## Bos taurus SNX12 SNX12 protein

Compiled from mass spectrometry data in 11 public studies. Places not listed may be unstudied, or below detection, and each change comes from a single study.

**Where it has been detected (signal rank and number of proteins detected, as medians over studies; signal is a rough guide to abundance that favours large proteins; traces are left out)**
submandibular gland — no. 640 of 3100 (1 study)
vitreous humor — no. 460 of 1200 (1 study)
kidney — no. 1200 of 5200 (1 study)
myoblasts — no. 1200 of 4800 (1 study)
anterior pituitary — no. 1100 of 3800 (1 study)
blastocyst — no. 1300 of 2300 (1 study)
rumen epithelium — no. 1500 of 3000 (1 study)
corpus luteum — no. 1200 of 1700 (1 study)
MDBK cells (Bos taurus with Caprine alphaherpesvirus 1) — no. 1700 of 3100 (1 study)
MDBK cells — no. 1700 of 3100 (1 study)
testis — no. 2200 of 4400 (1 study)
arcuate nucleus — no. 2500 of 4300 (1 study)

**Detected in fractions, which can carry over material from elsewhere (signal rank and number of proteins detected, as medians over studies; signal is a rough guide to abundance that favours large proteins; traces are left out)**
vitreous humor, extracellular vesicles — no. 87 of 970 (1 study)

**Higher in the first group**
primary bovine myoblast lines derived from skeletal muscle and expanded in culture; conventional differentiation medium vs undifferentiated myoblasts in myoblast medium: 1.5× (n=2)